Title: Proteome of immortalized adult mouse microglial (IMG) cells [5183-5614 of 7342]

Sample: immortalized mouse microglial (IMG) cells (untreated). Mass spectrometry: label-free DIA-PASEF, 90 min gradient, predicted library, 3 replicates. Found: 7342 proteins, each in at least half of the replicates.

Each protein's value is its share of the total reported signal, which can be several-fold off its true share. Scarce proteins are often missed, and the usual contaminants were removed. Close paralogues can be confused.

gene name	description	amount (ppm)
Pms2	Mismatch repair endonuclease PMS2	18
Strada	STE20-related kinase adapter protein alpha	18
E2f4	Transcription factor E2F4	18
Cdk5rap2	CDK5 regulatory subunit-associated protein 2	18
Dhx35	RNA helicase	18
Pfdn5	Prefoldin subunit 5	18
Themis2	Protein THEMIS2	18
Lztr1	Leucine-zipper-like transcriptional regulator 1	18
Acot1	Acyl-coenzyme A thioesterase 1	18
Tti1	TELO2-interacting protein 1 homolog	18
Calcrl	Calcitonin gene-related peptide type 1 receptor	18
Rsrc1	Serine/Arginine-related protein 53	18
Ercc4	DNA repair endonuclease XPF	18
Eif4g3	Eukaryotic translation initiation factor 4 gamma 3	18
Arid4b	AT-rich interactive domain-containing protein 4B	18
Mrpl34	Large ribosomal subunit protein bL34m	18
Ado	2-aminoethanethiol dioxygenase	18
Samd8	Sphingomyelin synthase-related protein 1	18
Ercc6	DNA excision repair protein ERCC-6	18
Dlgap5	Disks large-associated protein 5	18
Slc11a1	Natural resistance-associated macrophage protein 1	18
Q8K039	Uncharacterized protein KIAA1143 homolog	18
Adat3	Probable inactive tRNA-specific adenosine deaminase-like protein 3	18
Fam3a	Protein FAM3A	18
Ctdnep1	CTD nuclear envelope phosphatase 1	18
Ccdc51	Mitochondrial potassium channel	18
Rnf123	E3 ubiquitin-protein ligase RNF123	18
Def6	Differentially expressed in FDCP 6	18
Abcb4	Phosphatidylcholine translocator ABCB4	18
Rcbtb2	RCC1 and BTB domain-containing protein 2	18
9130019O22Rik	RIKEN cDNA 9130019O22 gene	18
Nudt19	Acyl-coenzyme A diphosphatase NUDT19	18
Polr3k	DNA-directed RNA polymerase III subunit RPC10	18
Ubp1	Upstream-binding protein 1	18
St3gal5	Lactosylceramide alpha-2,3-sialyltransferase	18
Pus7l	Pseudouridylate synthase PUS7L	18
Itpk1	Inositol-tetrakisphosphate 1-kinase	18
Golt1b	Vesicle transport protein GOT1B	18
Bscl2	Seipin	18
Msantd2	Myb/SANT-like DNA-binding domain-containing protein 2	18
1110059E24Rik	RIKEN cDNA 1110059E24 gene	18
Rin3	Ras and Rab interactor 3	18
Pigx	GPI alpha-1,4-mannosyltransferase I, stabilizing subunit	18
Ppp1r13l	RelA-associated inhibitor	18
Slc30a5	Proton-coupled zinc antiporter SLC30A5	18
Plau	Urokinase-type plasminogen activator	18
Asb6	Ankyrin repeat and SOCS box protein 6	18
Ldlr	Low-density lipoprotein receptor	18
Kansl2	KAT8 regulatory NSL complex subunit 2	18
Mphosph8	M-phase phosphoprotein 8	18
Rpp21	Ribonuclease P protein subunit p21	18
Edem3	ER degradation-enhancing alpha-mannosidase-like protein 3	18
Aldoart2	Fructose-bisphosphate aldolase	18
Ttc38	Tetratricopeptide repeat protein 38	18
Pole2	DNA polymerase epsilon subunit 2	18
Spty2d1	Protein SPT2 homolog	18
Znf281	Zinc finger protein 281	18
Gtpbp10	GTP-binding protein 10	18
Tmem65	Transmembrane protein 65	17
Alg10b	Dol-P-Glc:Glc(2)Man(9)GlcNAc(2)-PP-Dol alpha-1,2-glucosyltransferase	17
Atad5	ATPase family AAA domain-containing protein 5	17
Mtmr12	Myotubularin-related protein 12	17
Slc29a3	Equilibrative nucleoside transporter 3	17
Aida	Axin interactor, dorsalization-associated protein	17
Prmt9	Protein arginine N-methyltransferase 9	17
Spg11	Spatacsin	17
Cep250	Centrosome-associated protein CEP250	17
Polr3c	DNA-directed RNA polymerase III subunit RPC3	17
Fitm2	Acyl-coenzyme A diphosphatase FITM2	17
Dnajc1	DnaJ homolog subfamily C member 1	17
Slc16a10	Monocarboxylate transporter 10	17
Zfyve27	Protrudin	17
Rigi	Antiviral innate immune response receptor RIG-I	17
Rbmx2	RNA-binding motif protein, X-linked 2	17
Kptn	KICSTOR complex protein kaptin	17
Tsen54	tRNA-splicing endonuclease subunit Sen54	17
Pik3cb	Phosphatidylinositol 4,5-bisphosphate 3-kinase catalytic subunit beta isoform	17
Arih2	E3 ubiquitin-protein ligase ARIH2	17
4930430F08Rik	RIKEN cDNA 4930430F08 gene	17
Oma1	Metalloendopeptidase OMA1, mitochondrial	17
Rad9a	Cell cycle checkpoint control protein RAD9A	17
Spsb2	SPRY domain-containing SOCS box protein 2	17
Epg5	Ectopic P granules protein 5 homolog	17
Ggta1	N-acetyllactosaminide alpha-1,3-galactosyltransferase	17
Rbbp9	Serine hydrolase RBBP9	17
Kiaa0319l	Dyslexia-associated protein KIAA0319-like protein	17
Hacl1	2-hydroxyacyl-CoA lyase 1	17
Dcaf1	DDB1- and CUL4-associated factor 1	17
Tmem254	Transmembrane protein 254	17
Baz2a	Bromodomain adjacent to zinc finger domain protein 2A	17
Sorl1	Sortilin-related receptor	17
Iap	IgE-binding protein	17
Zfyve1	Zinc finger FYVE domain-containing protein 1	17
Znf655	Zinc finger protein 655	17
Gpam	Glycerol-3-phosphate acyltransferase 1, mitochondrial	17
Dhx40	Probable ATP-dependent RNA helicase DHX40	17
Nfya	Nuclear transcription factor Y subunit alpha	17
Ap4e1	AP-4 complex subunit epsilon-1	17
Arpc1a	Actin-related protein 2/3 complex subunit 1A	17
Mad2l1bp	MAD2L1-binding protein	17
Shoc2	Leucine-rich repeat protein SHOC-2	17
Arl5a	ADP-ribosylation factor-like protein 5A	17
Osbpl2	Oxysterol-binding protein-related protein 2	17
Mlycd	Malonyl-CoA decarboxylase, mitochondrial	17
Rps6ka4	Ribosomal protein S6 kinase alpha-4	17
Sugp1	SURP and G-patch domain-containing protein 1	17
Kansl3	KAT8 regulatory NSL complex subunit 3	17
Tmem144	Transmembrane protein 144	17
Dnajc24	DnaJ homolog subfamily C member 24	17
Dnajc15	DnaJ homolog subfamily C member 15	17
Sil1	Nucleotide exchange factor SIL1	17
Pmm1	Phosphomannomutase 1	17
Syne3	Nesprin-3	17
Glmp	Glycosylated lysosomal membrane protein	17
Dda1	DET1- and DDB1-associated protein 1	17
Znf143	Zinc finger protein 143	17
Cd300lf	CMRF35-like molecule 1	17
Trim24	Transcription intermediary factor 1-alpha	17
Igf1	Insulin-like growth factor 1	17
Rufy3	Protein RUFY3	17
Mtmr14	Phosphatidylinositol-3,5-bisphosphate 3-phosphatase MTMR14	17
Ovca2	Esterase OVCA2	17
Rpap1	RNA polymerase II-associated protein 1	17
Agpat2	1-acyl-sn-glycerol-3-phosphate acyltransferase beta	17
Marf1	Meiosis regulator and mRNA stability factor 1	17
Trim3	Tripartite motif-containing protein 3	17
Pdss1	All trans-polyprenyl-diphosphate synthase PDSS1	17
Ncaph2	Condensin-2 complex subunit H2	17
Eif4enif1	Eukaryotic translation initiation factor 4E transporter	17
Dennd6a	Protein DENND6A	17
Tnrc6b	Trinucleotide repeat-containing gene 6B protein	17
B4galt7	Beta-1,4-galactosyltransferase 7	17
Tollip	Toll-interacting protein	17
Gtpbp2	GTP-binding protein 2	17
Twnk	Twinkle mtDNA helicase	17
Lrp12	Low-density lipoprotein receptor-related protein 12	17
Itfg2	KICSTOR complex protein ITFG2	17
Tut7	Terminal uridylyltransferase 7	17
Scrn3	Secernin-3	17
Tubgcp4	Gamma-tubulin complex component 4	17
Rnft1	E3 ubiquitin-protein ligase RNFT1	17
Ambra1	Activating molecule in BECN1-regulated autophagy protein 1	17
Slc25a33	Solute carrier family 25 member 33	17
Smarca2	SWI/SNF-related matrix-associated actin-dependent regulator of chromatin subfamily A member 2	17
Cd5	T-cell surface glycoprotein CD5	17
Lrrfip2	Leucine-rich repeat flightless-interacting protein 2	17
Adam15	Disintegrin and metalloproteinase domain-containing protein 15	17
Arhgap27	Rho GTPase-activating protein 27	17
Unk	RING finger protein unkempt homolog	17
Tmem164	Transmembrane protein 164	17
Iah1	Isoamyl acetate-hydrolyzing esterase 1 homolog	17
Dcaf11	DDB1- and CUL4-associated factor 11	17
Bcas3	BCAS3 microtubule associated cell migration factor	17
Siva1	Apoptosis regulatory protein Siva	17
B3GNT2	N-acetyllactosaminide beta-1,3-N-acetylglucosaminyltransferase 2	17
Zhx1	Zinc fingers and homeoboxes protein 1	17
Abcc5	ATP-binding cassette sub-family C member 5	17
Setd7	Histone-lysine N-methyltransferase SETD7	17
Mrm2	rRNA methyltransferase 2, mitochondrial	17
Parp14	Protein mono-ADP-ribosyltransferase PARP14	17
Taf1	Transcription initiation factor TFIID subunit 1	17
Mitd1	MIT domain-containing protein 1	17
Cacul1	CDK2-associated and cullin domain-containing protein 1	17
Cgnl1	Cingulin-like protein 1	17
Borcs5	BLOC-1-related complex subunit 5	17
Senp7	Sentrin-specific protease 7	17
Pbxip1	Pre-B-cell leukemia transcription factor-interacting protein 1	17
Wdcp	WD repeat and coiled-coil-containing protein	17
Brms1	Breast cancer metastasis-suppressor 1 homolog	17
Arhgap5	Rho GTPase-activating protein 5	17
Arhgef11	Rho guanine nucleotide exchange factor (GEF) 11	17
Exoc6	Exocyst complex component 6	17
Reep3	Receptor expression-enhancing protein 3	16
Ttyh3	Protein tweety homolog 3	16
Cyld	Ubiquitin carboxyl-terminal hydrolase CYLD	16
Akap9	A-kinase anchor protein 9	16
Sipa1l3	Signal-induced proliferation-associated 1-like protein 3	16
Arhgap6	Rho GTPase-activating protein 6	16
Ttk	Dual specificity protein kinase TTK	16
Hps6	BLOC-2 complex member HPS6	16
Abl2	Tyrosine-protein kinase ABL2	16
Alg13	UDP-N-acetylglucosamine transferase subunit ALG13	16
Dusp19	Dual specificity phosphatase 19	16
Hjurp	Holliday junction recognition protein	16
Fibp	Acidic fibroblast growth factor intracellular-binding protein	16
Pex5	Peroxisomal targeting signal 1 receptor	16
Ift27	Intraflagellar transport protein 27 homolog	16
Amacr	Alpha-methylacyl-CoA racemase	16
Mier1	Mesoderm induction early response protein 1	16
Dhrsx	Polyprenol dehydrogenase	16
Tmem63a	Mechanosensitive cation channel TMEM63A	16
Fam193a	Protein FAM193A	16
Nectin2	Nectin-2	16
Ano10	Anoctamin-10	16
Abhd17b	Alpha/beta hydrolase domain-containing protein 17B	16
Cdk8	Cyclin-dependent kinase 8	16
Zkscan3	Zinc finger protein with KRAB and SCAN domains 3	16
Tex2	Testis-expressed protein 2	16
Fam151b	Protein FAM151B	16
Tap2	Antigen peptide transporter 2	16
Aptx	Aprataxin	16
Agfg2	Arf-GAP domain and FG repeat-containing protein 2	16
Tfeb	Transcription factor EB	16
Phc2	Polyhomeotic-like protein 2	16
Eaf1	ELL-associated factor 1	16
Irf8	Interferon regulatory factor 8	16
Brip1	Fanconi anemia group J protein homolog	16
Chek1	Serine/threonine-protein kinase Chk1	16
Herc1	HECT and RLD domain-containing E3 ubiquitin protein ligase family member 1	16
Zfp825	Zinc finger protein 825	16
Garre1	Granule-associated Rac and RHOG effector 1	16
Znf740	Zinc finger protein 740	16
Rictor	Rapamycin-insensitive companion of mTOR	16
Hscb	Iron-sulfur cluster co-chaperone protein HscB	16
Pag1	Phosphoprotein associated with glycosphingolipid-enriched microdomains 1	16
Pank4	4'-phosphopantetheine phosphatase	16
Nf1	Neurofibromin	16
Snx11	Sorting nexin-11	16
Lpcat4	Lysophospholipid acyltransferase LPCAT4	16
Ptdss1	Phosphatidylserine synthase 1	16
Herc2	E3 ubiquitin-protein ligase HERC2	16
Tmem256	Transmembrane protein 256	16
Crebbp	Histone lysine acetyltransferase CREBBP	16
Ydjc	Carbohydrate deacetylase	16
Tlr9	Toll-like receptor 9	16
Cdt1	DNA replication factor Cdt1	16
Phf20l1	PHD finger protein 20-like protein 1	16
Fmnl3	Formin-like protein 3	16
Ptms	Parathymosin	16
Fbxo30	F-box only protein 30	16
Slc39a14	Metal cation symporter ZIP14	16
Slc24a5	Sodium/potassium/calcium exchanger 5	16
Pwwp2a	PWWP domain-containing protein 2A	16
Zmym4	Zinc finger MYM-type protein 4	16
Plekha1	Pleckstrin homology domain-containing family A member 1	16
Xylb	Xylulose kinase	16
Epn1	Epsin-1	16
Rbis	Ribosomal biogenesis factor	16
Supt7l	STAGA complex 65 subunit gamma	16
Tmem175	Endosomal/lysosomal proton channel TMEM175	16
Itm2c	Integral membrane protein 2C	16
Tram2	Translocating chain-associated membrane protein 2	16
Mbd3	Methyl-CpG-binding domain protein 3	16
Fkrp	Ribitol 5-phosphate transferase FKRP	16
Aph1c	Putative gamma-secretase subunit APH-1C	16
Mrpl49	Large ribosomal subunit protein mL49	16
Septin10	Septin-10	16
Ttc9c	Tetratricopeptide repeat protein 9C	16
Prodh	Proline dehydrogenase 1, mitochondrial	16
Aebp2	Zinc finger protein AEBP2	16
Tarbp1	tRNA (guanosine(18)-2'-O)-methyltransferase TARBP1	16
Mettl2	tRNA N(3)-cytidine methyltransferase METTL2	16
Hemk2	Methyltransferase HEMK2	16
Naip2	Baculoviral IAP repeat-containing protein 1b	16
Taf3	Transcription initiation factor TFIID subunit 3	16
Atp13a2	Polyamine-transporting ATPase 13A2	16
Abcd2	ATP-binding cassette sub-family D member 2	16
Gdpgp1	GDP-D-glucose phosphorylase 1	16
Tank	TRAF family member-associated NF-kappa-B activator	16
Timeless	Protein timeless homolog	16
Yju2	Splicing factor YJU2	16
Rab40c	Ras-related protein Rab-40C	16
Tdrd7	Tudor domain-containing protein 7	16
Tubb2b	Tubulin beta-2B chain	16
Kif20a	Kinesin-like protein KIF20A	16
Rufy2	RUN and FYVE domain-containing protein 2	16
Rnaset2a/Rnaset2b	Ribonuclease T2-A	16
Hpdl	4-hydroxyphenylpyruvate dioxygenase-like protein	16
Syap1	Synapse-associated protein 1	16
Tsen34	tRNA-splicing endonuclease subunit Sen34	16
mt-Nd2	NADH-ubiquinone oxidoreductase chain 2	16
Maf1	Repressor of RNA polymerase III transcription MAF1 homolog	16
Mbtd1	MBT domain-containing protein 1	16
Polr3e	DNA-directed RNA polymerase III subunit RPC5	16
Nenf	Neudesin	16
Orc5	Origin recognition complex subunit 5	16
Cic	Protein capicua homolog	16
Tsr3	18S rRNA aminocarboxypropyltransferase	16
Hps3	BLOC-2 complex member HPS3	16
Uaca	Uveal autoantigen with coiled-coil domains and ankyrin repeats	16
Hdac10	Polyamine deacetylase HDAC10	16
Arl6	ADP-ribosylation factor-like protein 6	16
Nat2	Arylamine N-acetyltransferase 2	16
Alkbh6	Probable RNA/DNA demethylase ALKBH6	16
Osbpl1a	Oxysterol-binding protein-related protein 1	15
Znf48	Zinc finger protein 48	15
Bmi1	Polycomb complex protein BMI-1	15
Sp140	Sp140 nuclear body protein	15
Prkaa2	5'-AMP-activated protein kinase catalytic subunit alpha-2	15
Slc25a32	Solute carrier family 25 member 32	15
Ing2	Inhibitor of growth protein 2	15
Minpp1	Multiple inositol polyphosphate phosphatase 1	15
Chst13	Carbohydrate sulfotransferase	15
Pi4kb	Phosphatidylinositol 4-kinase beta	15
Mafg	Transcription factor MafG	15
Hebp1	Heme-binding protein 1	15
Gxylt1	Glucoside xylosyltransferase 1	15
Ube2f	NEDD8-conjugating enzyme UBE2F	15
Katna1	Katanin p60 ATPase-containing subunit A1	15
Mthfsd	Methenyltetrahydrofolate synthase domain-containing protein	15
Bad	Bcl2-associated agonist of cell death	15
Mpnd	MPN domain-containing protein	15
Nsun6	tRNA (cytosine(72)-C(5))-methyltransferase NSUN6	15
Cactin	Splicing factor Cactin	15
Ttl	Tubulin--tyrosine ligase	15
Pak4	Serine/threonine-protein kinase PAK 4	15
Tgfbr1	TGF-beta receptor type-1	15
Maged1	Melanoma-associated antigen D1	15
Zfp236	Zinc finger protein 236	15
Lcor	Ligand-dependent corepressor	15
Zdhhc6	Palmitoyltransferase ZDHHC6	15
Uhrf1bp1	UHRF1 (ICBP90)-binding protein 1	15
Ifnar2	Interferon alpha/beta receptor 2	15
Cln6	Ceroid-lipofuscinosis, neuronal 6	15
Zgpat	Zinc finger CCCH-type with G patch domain-containing protein	15
Tm2d2	TM2 domain-containing protein 2	15
Tspan13	Tetraspanin-13	15
Ythdc2	3'-5' RNA helicase YTHDC2	15
Pank2	Pantothenate kinase 2, mitochondrial	15
Tbc1d4	TBC1 domain family member 4	15
Cyhr1	Cysteine and histidine-rich protein 1	15
Man2a2	Alpha-mannosidase 2x	15
Desi1	Desumoylating isopeptidase 1	15
Ugcg	Ceramide glucosyltransferase	15
Phactr4	Phosphatase and actin regulator 4	15
Brf1	Transcription factor IIIB 90 kDa subunit	15
Mib2	E3 ubiquitin-protein ligase MIB2	15
Rwdd2a	RWD domain-containing protein 2A	15
Fam104a	Family with sequence similarity 104, member A	15
Tbp/Tbpl2	TATA-box-binding protein	15
Pex12	Peroxisome assembly protein 12	15
Serpinb9	Leukocyte elastase inhibitor	15
Tnrc6a	Trinucleotide repeat-containing gene 6A protein	15
Tmem131	Transmembrane protein 131	15
Zfp809	Zinc finger protein 809	15
Elp5	Elongator complex protein 5	15
Tmem68	DGAT1/2-independent enzyme synthesizing storage lipids	15
Zfp160	Zinc finger protein 160	15
Polr3g	DNA-directed RNA polymerase III subunit RPC7	15
Lsm11	U7 snRNA-associated Sm-like protein LSm11	15
Plekhm2	Pleckstrin homology domain-containing family M member 2	15
Atg101	Autophagy-related protein 101	15
Pias1	E3 SUMO-protein ligase PIAS1	15
Tapt1	Transmembrane anterior posterior transformation protein 1	15
Ankhd1	Ankyrin repeat and KH domain-containing 1	15
Znf710	Zinc finger protein 710	15
Lrif1	Ligand-dependent nuclear receptor-interacting factor 1	15
Gmeb1	Glucocorticoid modulatory element-binding protein 1	15
Ppp3r1	Calcineurin subunit B type 1	15
Znhit3	Zinc finger HIT domain-containing protein 3	15
Map3k9	Mitogen-activated protein kinase kinase kinase 9	15
R3hdm1	R3H domain-containing 1	15
Nfatc1	Nuclear factor of activated T-cells, cytoplasmic 1	15
Slc9a8	Sodium/hydrogen exchanger 8	15
Slain2	SLAIN motif-containing protein 2	15
Sh2b1	SH2B adapter protein 1	15
Junb	Transcription factor JunB	15
Capn15	Calpain-15	15
Kdm6a	Lysine-specific demethylase 6A	15
Znf106	Zinc finger protein 106	15
Btd	Biotinidase	15
Ndfip1	NEDD4 family-interacting protein 1	15
Cep43	Centrosomal protein 43	15
Txndc15	Thioredoxin domain-containing protein 15	15
Atp7b	Copper-transporting ATPase 2	15
S100a6	Protein S100-A6	15
Smad3	Mothers against decapentaplegic homolog 3	15
Znf385a	Zinc finger protein 385A	15
Inpp4a	Inositol polyphosphate-4-phosphatase type I A	15
Napepld	N-acyl-phosphatidylethanolamine-hydrolyzing phospholipase D	15
Trappc10	Trafficking protein particle complex subunit 10	15
Rnf130	E3 ubiquitin-protein ligase RNF130	15
Prkci	Protein kinase C iota type	15
Ctnnb1	Catenin beta-1	15
Zfp930	Zinc finger protein 930	15
Zc3hav1	Zinc finger CCCH-type antiviral protein 1	15
Cep131	Centrosomal protein of 131 kDa	15
Tapbpl	Tapasin-related protein	15
Dctd	Deoxycytidylate deaminase	15
Bub1	Mitotic checkpoint serine/threonine-protein kinase BUB1	15
Tbck	TBC domain-containing protein kinase-like protein	15
Dcp2	m7GpppN-mRNA hydrolase	15
Mkrn2	E3 ubiquitin-protein ligase makorin-2	15
Nkapd1	NKAP domain-containing 1	15
Tcf20	Transcription factor 20	15
Pomk	Protein O-mannose kinase	15
Slc26a11	Sodium-independent sulfate anion transporter	15
Tln2	Talin-2	15
Tsc1	Hamartin	15
Entpd4	Ectonucleoside triphosphate diphosphohydrolase 4	15
Tarbp2	RISC-loading complex subunit TARBP2	15
Caap1	Caspase activity and apoptosis inhibitor 1	15
Cdkn1a	Cyclin-dependent kinase inhibitor 1	15
Pvr	Poliovirus receptor	15
Tpmt	Thiopurine S-methyltransferase	15
Mid1ip1	Mid1-interacting protein 1	15
Entpd6	Ectonucleoside triphosphate diphosphohydrolase 6	15
Frmd4a	FERM domain-containing protein 4A	15
Lrmda	Leucine-rich melanocyte differentiation-associated protein	15
Rnf214	RING finger protein 214	15
Prelid1	PRELI domain-containing protein 1, mitochondrial	15
Tmem201	Transmembrane protein 201	15
Gba2	Non-lysosomal glucosylceramidase	15
Nlrp3	NACHT, LRR and PYD domains-containing protein 3	15
Mcoln2	Mucolipin-2	15
Erc1	ELKS/Rab6-interacting/CAST family member 1	15
Mtg2	Mitochondrial ribosome-associated GTPase 2	15
Brat1	Integrator complex assembly factor BRAT1	15
Mettl9	Protein-L-histidine N-pros-methyltransferase	15
Cwf19l2	CWF19-like protein 2	14
Cnot6l	CCR4-NOT transcription complex subunit 6-like	14
Dus2	tRNA-dihydrouridine(20) synthase [NAD(P)+]-like	14
Nav1	Neuron navigator 1	14
Shprh	E3 ubiquitin-protein ligase SHPRH	14
Cc2d1a	Coiled-coil and C2 domain-containing protein 1A	14
Epc1	Enhancer of polycomb homolog 1	14
Esrra	Steroid hormone receptor ERR1	14
Mrm1	rRNA methyltransferase 1, mitochondrial	14
Kat5	Histone acetyltransferase KAT5	14
Bloc1s2	Biogenesis of lysosome-related organelles complex 1 subunit 2	14
Rwdd2b	RWD domain-containing protein 2B	14
Pex13	Peroxisomal membrane protein PEX13	14
Luzp1	Leucine zipper protein 1	14
Slc25a44	Solute carrier family 25 member 44	14
Setd6	N-lysine methyltransferase SETD6	14
Kansl1	KAT8 regulatory NSL complex subunit 1	14
Mpv17	Mitochondrial inner membrane protein Mpv17	14
Sap30	Histone deacetylase complex subunit SAP30	14
Extl3	Exostosin-like 3	14
Plbd2	Putative phospholipase B-like 2	14
Selenoi	Ethanolaminephosphotransferase 1	14
Wfs1	Wolframin	14